## Arabidopsis thaliana ABCG22 (ABC transporter G family member 22) [Q93YS4]

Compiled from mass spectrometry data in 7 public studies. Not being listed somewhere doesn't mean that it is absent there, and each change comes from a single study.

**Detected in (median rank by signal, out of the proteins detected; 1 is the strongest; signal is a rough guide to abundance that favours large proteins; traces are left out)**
- leaf; #1800 of 3200 (3 studies, 1800 to 2500)
- seedling; #3100 of 5800 (1 study)

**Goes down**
- ciaf1-1 mutant vs wild type Col-0 — leaves of mature rosette of Arabidopsis thaliana — 1.4× (n=2)
- 48 h phosphate resupply vs continued phosphate starvation — shoots of Arabidopsis thaliana seedlings — 6.4× (n=4)

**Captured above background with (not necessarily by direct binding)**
- FER-GFP pull-down vs Lti6b-GFP pull-down, both Silwet mock treated — anti-GFP pull-downs from rosettes of 5-week-old Arabidopsis thaliana Col-0 plants — 3.2× (n=4)